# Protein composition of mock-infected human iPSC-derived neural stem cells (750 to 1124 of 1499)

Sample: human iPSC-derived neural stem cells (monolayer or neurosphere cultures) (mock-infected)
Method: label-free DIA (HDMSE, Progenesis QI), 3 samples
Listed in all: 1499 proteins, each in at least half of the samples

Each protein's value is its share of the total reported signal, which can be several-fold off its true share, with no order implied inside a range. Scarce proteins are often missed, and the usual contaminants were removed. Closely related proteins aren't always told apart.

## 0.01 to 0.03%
symbol	description
ACAT1	Acetyl-CoA acetyltransferase, mitochondrial
ACIN1	Apoptotic chromatin condensation inducer in the nucleus
ACO2	Aconitate hydratase, mitochondrial
ACTN1/MYCLP1	Alpha-actinin-1
ACTR2	Actin-related protein 2
AFG2A	ATPase family gene 2 protein homolog A
AIMP1	Aminoacyl tRNA synthase complex-interacting multifunctional protein 1
AIMP2	Aminoacyl tRNA synthase complex-interacting multifunctional protein 2
AKR1A1	Aldo-keto reductase family 1 member A1
ALDOC	Fructose-bisphosphate aldolase C
ANKRD12	Ankyrin repeat domain-containing protein 12
ANKRD36BP1	Putative ankyrin repeat domain-containing protein 26-like 1
ANP32B	Acidic leucine-rich nuclear phosphoprotein 32 family member B
ANP32CP	Putative uncharacterized protein ANP32CP
AP1B1	AP-1 complex subunit beta-1
APRT	Adenine phosphoribosyltransferase
AQP4	Aquaporin-4
ARHGAP6	Rho GTPase-activating protein 6
ARPC2	Actin-related protein 2/3 complex subunit 2
ARPC3	Actin-related protein 2/3 complex subunit 3
ARPC4	Actin-related protein 2/3 complex subunit 4
ASAP1	Arf-GAP with SH3 domain, ANK repeat and PH domain-containing protein 1
ASNS	Asparagine synthetase [glutamine-hydrolyzing]
ATP1A1	Sodium/potassium-transporting ATPase subunit alpha-1
ATP2A1	Sarcoplasmic/endoplasmic reticulum calcium ATPase 1
ATP2A2	Sarcoplasmic/endoplasmic reticulum calcium ATPase 2
ATP2A3	Sarcoplasmic/endoplasmic reticulum calcium ATPase 3
ATP5MK	ATP synthase F(0) complex subunit k, mitochondrial
BAX	Apoptosis regulator BAX
BFSP2	Phakinin
BTF3	Transcription factor BTF3
BTF3L4	Transcription factor BTF3 homolog 4
CACYBP	Calcyclin-binding protein
CALCOCO2	Calcium-binding and coiled-coil domain-containing protein 2
CAPNS1	Calpain small subunit 1
CAPRIN1	Caprin-1
CAPZA2	F-actin-capping protein subunit alpha-2
CBS	Cystathionine beta-synthase
CCDC144CP	Putative coiled-coil domain-containing protein 144C
CCDC146	Coiled-coil domain-containing protein 146
CDC37	Hsp90 co-chaperone Cdc37
CDH2	Cadherin-2
CDK13	Cyclin-dependent kinase 13
CDK3/YES1/CDK4/…	Cyclin-dependent kinase 3
CENPE	Centromere-associated protein E
CENPV	Centromere protein V
CHIC2	Cysteine-rich hydrophobic domain-containing protein 2
CHMP7	Charged multivesicular body protein 7
CLTCL1	Clathrin heavy chain 2
CMPK1	UMP-CMP kinase
COPS4	COP9 signalosome complex subunit 4
COPS8	COP9 signalosome complex subunit 8
CORO7	Coronin-7
COX5B	Cytochrome c oxidase subunit 5B, mitochondrial
CPNE3	Copine-3
CRKL	Crk-like protein
CROCC	Rootletin
CRYZ	Quinone oxidoreductase
CSRP2	Cysteine and glycine-rich protein 2
CTNNA1	Catenin alpha-1
CTNNA2	Catenin alpha-2
CTPS2	CTP synthase 2
CYB5R3	NADH-cytochrome b5 reductase 3
CYCS	Cytochrome c
DCTN2	Dynactin subunit 2
DDB1	DNA damage-binding protein 1
DDX21	Nucleolar RNA helicase 2
DDX46	Probable ATP-dependent RNA helicase DDX46
DHX57	Putative ATP-dependent RNA helicase DHX57
DLD	Dihydrolipoyl dehydrogenase, mitochondrial
DNAH14	Dynein axonemal heavy chain 14
DNAH17	Dynein axonemal heavy chain 17
DNAJA2/PSG6	DnaJ homolog subfamily A member 2
DYNC1LI1	Cytoplasmic dynein 1 light intermediate chain 1
DYNC2H1	Cytoplasmic dynein 2 heavy chain 1
DYNLL2	Dynein light chain 2, cytoplasmic
EIF2S1	Eukaryotic translation initiation factor 2 subunit 1
EIF3B	Eukaryotic translation initiation factor 3 subunit B
EIF3E	Eukaryotic translation initiation factor 3 subunit E
EIF5	Eukaryotic translation initiation factor 5
EIF5A2	Eukaryotic translation initiation factor 5A-2
EIF6	Eukaryotic translation initiation factor 6
ELOC	Elongin-C
EPRS1	Bifunctional glutamate/proline--tRNA ligase
ESYT1	Extended synaptotagmin-1
FAM98B	Protein FAM98B
FDXR	NADPH:adrenodoxin oxidoreductase, mitochondrial
FERMT2	Fermitin family homolog 2
FHL1	Four and a half LIM domains protein 1
FLNB	Filamin-B
GAP43	Neuromodulin
GLI1	Zinc finger protein GLI1
GLRX3	Glutaredoxin-3
GNAI3/GNAI1	Guanine nucleotide-binding protein G(i) subunit alpha-3
GNAO1	Guanine nucleotide-binding protein G(o) subunit alpha
GNAS	Guanine nucleotide-binding protein G(s) subunit alpha isoforms XLas
GNB1	Guanine nucleotide-binding protein G(I)/G(S)/G(T) subunit beta-1
GNPDA1/GNPDA2	Glucosamine-6-phosphate deaminase 1
GNS	N-acetylglucosamine-6-sulfatase
GPAT3	Glycerol-3-phosphate acyltransferase 3
GPHN	Gephyrin
GRIA3	Glutamate receptor 3
GRSF1	G-rich sequence factor 1
GRWD1	Glutamate-rich WD repeat-containing protein 1
GSR	Glutathione reductase, mitochondrial
GTF2I	General transcription factor II-I
H1-10	Histone H1.10
HDGF	Hepatoma-derived growth factor
HINT1	Adenosine 5'-monophosphoramidase HINT1
HMBS	Porphobilinogen deaminase
HMGB3	High mobility group protein B3
HNRNPH2	Heterogeneous nuclear ribonucleoprotein H2
HSP90AA4P	Putative heat shock protein HSP 90-alpha A4
IDI1	Isopentenyl-diphosphate Delta-isomerase 1
IMPDH1	Inosine-5'-monophosphate dehydrogenase 1
INA	Alpha-internexin
IPO7	Importin-7
IQGAP1	Ras GTPase-activating-like protein IQGAP1
ISG15	Ubiquitin-like protein ISG15
ISYNA1	Inositol-3-phosphate synthase 1
JPT2	Jupiter microtubule associated homolog 2
JUP	Junction plakoglobin
KCNIP2	A-type potassium channel modulatory protein KCNIP2
KIF5A	Kinesin heavy chain isoform 5A
KRT20	Keratin, type I cytoskeletal 20
LAMP2	Lysosome-associated membrane glycoprotein 2
LAP3	Cytosol aminopeptidase
LASP1	LIM and SH3 domain protein 1
LDHAL6B	L-lactate dehydrogenase A-like 6B
LIG1	DNA ligase 1
LMNB2	Lamin-B2
LRRC59	Leucine-rich repeat-containing protein 59
MAK	Serine/threonine-protein kinase MAK
MAT2B	Methionine adenosyltransferase 2 subunit beta
MCM5	DNA replication licensing factor MCM5
MEN1	Menin
MGST1	Microsomal glutathione S-transferase 1
MRPL1	Large ribosomal subunit protein uL1m
MSH6	DNA mismatch repair protein Msh6
MTRR	Methionine synthase reductase
MX1	Interferon-induced GTP-binding protein Mx1
MYG1	MYG1 exonuclease
MYH14	Myosin-14
NAA15	N-alpha-acetyltransferase 15, NatA auxiliary subunit
NAPA/NAPB	Alpha-soluble NSF attachment protein
NARS1	Asparagine--tRNA ligase, cytoplasmic
NCAPH	Condensin complex subunit 2
NDUFA10	NADH dehydrogenase [ubiquinone] 1 alpha subcomplex subunit 10, mitochondrial
NDUFV2	NADH dehydrogenase [ubiquinone] flavoprotein 2, mitochondrial
NEFH	Neurofilament heavy polypeptide
NME2P1	Putative nucleoside diphosphate kinase
NOP56	Nucleolar protein 56
NOP58	Nucleolar protein 58
NR2C1	Nuclear receptor subfamily 2 group C member 1
NR2F2	COUP transcription factor 2
NUDC	Nuclear migration protein nudC
NUDCD2	NudC domain-containing protein 2
NUDT5	ADP-sugar pyrophosphatase
NUP155	Nuclear pore complex protein Nup155
NUP93	Nuclear pore complex protein Nup93
PABPC1	Polyadenylate-binding protein 1
PAFAH1B1	Platelet-activating factor acetylhydrolase IB subunit beta
PAFAH1B2	Platelet-activating factor acetylhydrolase IB subunit alpha2
PAK2/PAK1	Serine/threonine-protein kinase PAK 2
PARG	Poly(ADP-ribose) glycohydrolase
PDCD5	Programmed cell death protein 5
PDCD6	Programmed cell death protein 6
PGAM2	Phosphoglycerate mutase 2
PITPNB	Phosphatidylinositol transfer protein beta isoform
PLXNA1	Plexin-A1
PLXNA2	Plexin-A2
PLXNA3	Plexin-A3
PLXNA4	Plexin-A4
PMFBP1	Polyamine-modulated factor 1-binding protein 1
PPIAL4E/PPIAL4D/PPIAL4F/…	Peptidyl-prolyl cis-trans isomerase A-like 4E
PPP1CA	Serine/threonine-protein phosphatase PP1-alpha catalytic subunit
PPP1CC	Serine/threonine-protein phosphatase PP1-gamma catalytic subunit
PPP2R1B	Serine/threonine-protein phosphatase 2A 65 kDa regulatory subunit A beta isoform
PPP4C	Serine/threonine-protein phosphatase 4 catalytic subunit
PRKAR1A	cAMP-dependent protein kinase type I-alpha regulatory subunit
PRKRA	Interferon-inducible double-stranded RNA-dependent protein kinase activator A
PRMT5	Protein arginine N-methyltransferase 5
PRPF19	Pre-mRNA-processing factor 19
PRXL2A	Peroxiredoxin-like 2A
PSMA1	Proteasome subunit alpha type-1
PSMA8	Proteasome subunit alpha-type 8
PSMB2	Proteasome subunit beta type-2
PSMB4	Proteasome subunit beta type-4
PSMC4	26S proteasome regulatory subunit 6B
PSMC5	26S proteasome regulatory subunit 8
PSMD13	26S proteasome non-ATPase regulatory subunit 13
PSMD6	26S proteasome non-ATPase regulatory subunit 6
PSMD7	26S proteasome non-ATPase regulatory subunit 7
PSMD9	26S proteasome non-ATPase regulatory subunit 9
PYM1	Partner of Y14 and mago
QKI	KH domain-containing RNA-binding protein QKI
RAB10	Ras-related protein Rab-10
RAB14	Ras-related protein Rab-14
RAB1B	Ras-related protein Rab-1B
RAB30	Ras-related protein Rab-30
RAB43	Ras-related protein Rab-43
RAB5C/RAB5A	Ras-related protein Rab-5C
RANGAP1	Ran GTPase-activating protein 1
RBM3	RNA-binding protein 3
RBM4/RBM4B	RNA-binding protein 4
RCC2	Protein RCC2
RCN2	Reticulocalbin-2
RIMS3	Regulating synaptic membrane exocytosis protein 3
RPA1	Replication protein A 70 kDa DNA-binding subunit
RPL10	Large ribosomal subunit protein uL16
RPL13A/RPL13AP3	Large ribosomal subunit protein uL13
RPL21	Large ribosomal subunit protein eL21
RPL23A	Large ribosomal subunit protein uL23
RPRD1B	Regulation of nuclear pre-mRNA domain-containing protein 1B
RPS26/RPS26P11	Small ribosomal subunit protein eS26
RPS29	Small ribosomal subunit protein uS14
RSF1	Remodeling and spacing factor 1
RSL1D1	Ribosomal L1 domain-containing protein 1
RSU1	Ras suppressor protein 1
RTRAF	RNA transcription, translation and transport factor protein
RUVBL2	RuvB-like 2
RYK	Tyrosine-protein kinase RYK
SAFB	Scaffold attachment factor B1
SART3	Spliceosome associated factor 3, U4/U6 recycling protein
SCP2	Sterol carrier protein 2
SEC23A	Protein transport protein Sec23A
SEPHS1	Selenide, water dikinase 1
SEPTIN4	Septin-4
SEPTIN6	Septin-6
SF3B3	Splicing factor 3B subunit 3
SF3B4	Splicing factor 3B subunit 4
SF3B5	Splicing factor 3B subunit 5
SFXN1/SFXN3	Sideroflexin-1
SH3BGRL3	SH3 domain-binding glutamic acid-rich-like protein 3
SLC2A1	Solute carrier family 2, facilitated glucose transporter member 1
SMS	Spermine synthase
SNRNP40	U5 small nuclear ribonucleoprotein 40 kDa protein
SNRPA1	U2 small nuclear ribonucleoprotein A'
SNRPF	Small nuclear ribonucleoprotein F
SORD	Sorbitol dehydrogenase
SP100	Nuclear autoantigen Sp-100
SRM	Spermidine synthase
SRP68	Signal recognition particle subunit SRP68
SRSF2	Serine/arginine-rich splicing factor 2
SRSF4	Serine/arginine-rich splicing factor 4
SRSF8	Serine/arginine-rich splicing factor 8
SSBP1	Single-stranded DNA-binding protein, mitochondrial
SSRP1	FACT complex subunit SSRP1
STK25	Serine/threonine-protein kinase 25
SUGT1	Protein SGT1 homolog
TAF15	TATA-binding protein-associated factor 2N
TARS1	Threonine--tRNA ligase 1, cytoplasmic
TG	Thyroglobulin
TMED10	Transmembrane emp24 domain-containing protein 10
TMED2	Transmembrane emp24 domain-containing protein 2
TNPO3	Transportin-3
TOMM22	Mitochondrial import receptor subunit TOM22 homolog
TPBGL	Trophoblast glycoprotein-like
TRIM10	Tripartite motif-containing protein 10
TUBB4B	Tubulin beta-4B chain
TUBB6	Tubulin beta-6 chain
TXNL1	Thioredoxin-like protein 1
TYMS	Thymidylate synthase
UBA2	SUMO-activating enzyme subunit 2
UBE2I	SUMO-conjugating enzyme UBC9
UBE2L5	Ubiquitin-conjugating enzyme E2 L5
UBE2M	NEDD8-conjugating enzyme Ubc12
UBQLN4	Ubiquilin-4
UBTF	Nucleolar transcription factor 1
UGDH	UDP-glucose 6-dehydrogenase
UGGT1	UDP-glucose:glycoprotein glucosyltransferase 1
ULK4	Serine/threonine-protein kinase ULK4
UNC119B	Protein unc-119 homolog B
UQCRC1	Cytochrome b-c1 complex subunit 1, mitochondrial
VAT1	Synaptic vesicle membrane protein VAT-1 homolog
VBP1	Prefoldin subunit 3
VDAC3	Non-selective voltage-gated ion channel VDAC3
VPS29	Vacuolar protein sorting-associated protein 29
VPS35	Vacuolar protein sorting-associated protein 35
WWC1	Protein KIBRA
XRN2	5'-3' exoribonuclease 2
YARS1	Tyrosine--tRNA ligase, cytoplasmic

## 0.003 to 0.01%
gene	name
AASDHPPT	L-aminoadipate-semialdehyde dehydrogenase-phosphopantetheinyl transferase
ABCE1	ATP-binding cassette sub-family E member 1
ACTL6A	Actin-like protein 6A
ADAP1	Arf-GAP with dual PH domain-containing protein 1
AKAP12	A-kinase anchor protein 12
AKAP9	A-kinase anchor protein 9
ANXA1	Annexin A1
ARF5	ADP-ribosylation factor 5
ATP5MG	ATP synthase F(0) complex subunit g, mitochondrial
ATP5PB	ATP synthase peripheral stalk subunit b, mitochondrial
ATP6V1A	V-type proton ATPase catalytic subunit A
ATP6V1G1	V-type proton ATPase subunit G 1
BARX1	Homeobox protein BarH-like 1
BCL9L	B-cell CLL/lymphoma 9-like protein
BICDL2	BICD family-like cargo adapter 2
CAMK2D/CAMK2B	Calcium/calmodulin-dependent protein kinase type II subunit delta
CDK17	Cyclin-dependent kinase 17
CDK6	Cyclin-dependent kinase 6
CEP170	Centrosomal protein of 170 kDa
CNBP	CCHC-type zinc finger nucleic acid binding protein
CORO1C	Coronin-1C
CRIP2	Cysteine-rich protein 2
CSNK2A1/CSNK2A3	Casein kinase II subunit alpha
CTPS1	CTP synthase 1
DDX50	ATP-dependent RNA helicase DDX50
DDX6	Probable ATP-dependent RNA helicase DDX6
DHX8	ATP-dependent RNA helicase DHX8
DNAH9	Dynein axonemal heavy chain 9
EIF3F	Eukaryotic translation initiation factor 3 subunit F
EIF3M	Eukaryotic translation initiation factor 3 subunit M
FBLL1/FBL	RNA 2'-O-methyltransferase FBLL1
FIS1	Mitochondrial fission 1 protein
G3BP2	Ras GTPase-activating protein-binding protein 2
GATD3	Glutamine amidotransferase-like class 1 domain-containing protein 3, mitochondrial
GINS1	DNA replication complex GINS protein PSF1
GINS3	DNA replication complex GINS protein PSF3
GNAT2	Guanine nucleotide-binding protein G(t) subunit alpha-2
GNB3	Guanine nucleotide-binding protein G(I)/G(S)/G(T) subunit beta-3
GPM6B	Neuronal membrane glycoprotein M6-b
GSPT1/GSPT2	Eukaryotic peptide chain release factor GTP-binding subunit ERF3A
HSD17B12	Very-long-chain 3-oxoacyl-CoA reductase
HSP90AA5P	Putative heat shock protein HSP 90-alpha A5
HSP90AB3P	Putative heat shock protein HSP 90-beta-3
HSP90B2P	Putative endoplasmin-like protein
HSPB1	Heat shock protein beta-1
KAT2B	Histone acetyltransferase KAT2B
LPO	Lactoperoxidase
MACROH2A2	Core histone macro-H2A.2
MANF	Mesencephalic astrocyte-derived neurotrophic factor
MAPK3	Mitogen-activated protein kinase 3
MARS1	Methionine--tRNA ligase, cytoplasmic
MDK	Midkine
ME2	NAD-dependent malic enzyme, mitochondrial
MESD	LRP chaperone MESD
MPST	3-mercaptopyruvate sulfurtransferase
MTCH2	Mitochondrial carrier homolog 2
MYL12B/MYL12A/MYL9	Myosin regulatory light chain 12B
NDUFA13	NADH dehydrogenase [ubiquinone] 1 alpha subcomplex subunit 13
NDUFS3	NADH dehydrogenase [ubiquinone] iron-sulfur protein 3, mitochondrial
NOVA2	RNA-binding protein Nova-2
NSUN2	RNA cytosine C(5)-methyltransferase NSUN2
NUCKS1	Nuclear ubiquitous casein and cyclin-dependent kinase substrate 1
NUP50	Nuclear pore complex protein Nup50
PFKL	ATP-dependent 6-phosphofructokinase, liver type
PLIN3	Perilipin-3
PNN	Pinin
POLR2G	DNA-directed RNA polymerase II subunit RPB7
PPT1	Palmitoyl-protein thioesterase 1
PRPSAP2	Phosphoribosyl pyrophosphate synthase-associated protein 2
PYGM	Glycogen phosphorylase, muscle form
RAB2A	Ras-related protein Rab-2A
RAB39B	Ras-related protein Rab-39B
RBBP7	Histone-binding protein RBBP7
RBM14	RNA-binding protein 14
RGS5	Regulator of G-protein signaling 5
RHOG	Rho-related GTP-binding protein RhoG
RPA2	Replication protein A 32 kDa subunit
RPRD1A	Regulation of nuclear pre-mRNA domain-containing protein 1A
RXRA	Retinoic acid receptor RXR-alpha
SCRN1	Secernin-1
SKP1	S-phase kinase-associated protein 1
SNRPG/SNRPGP15	Small nuclear ribonucleoprotein G
SRP72	Signal recognition particle subunit SRP72
SUMO1/SUMO1P1	Small ubiquitin-related modifier 1
SURF4	Surfeit locus protein 4
TRA2A	Transformer-2 protein homolog alpha
TUBA4A	Tubulin alpha-4A chain
TXNRD1	Thioredoxin reductase 1, cytoplasmic
UQCRB	Cytochrome b-c1 complex subunit 7
UQCRH	Cytochrome b-c1 complex subunit 6, mitochondrial
USP39	Ubiquitin carboxyl-terminal hydrolase 39
VAPA	Vesicle-associated membrane protein-associated protein A
XPNPEP3	Xaa-Pro aminopeptidase 3